# Danio rerio si:ch211-103n10.5 Histone H1/H5 family protein

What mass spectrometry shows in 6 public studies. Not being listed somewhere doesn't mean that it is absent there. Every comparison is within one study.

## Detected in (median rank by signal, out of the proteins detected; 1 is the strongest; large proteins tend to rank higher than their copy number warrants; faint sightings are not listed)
- heart  rank 91 of 1200 (1 study)
- atrium  rank 200 of 5300 (1 study)
- ventricle  rank 470 of 5000 (1 study)
- liver  rank 220 of 700 (1 study)
- eye  rank 680 of 2700 (1 study)
- gut  rank 330 of 480 (1 study)

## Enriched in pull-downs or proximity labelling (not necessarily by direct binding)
- BONCAT (DBCO-agarose click) pull-downs from whole zebrafish larvae; AHA-labeled (4 mM, 48 h) vs unlabeled control: quantified only in AHA 48 h (n=3)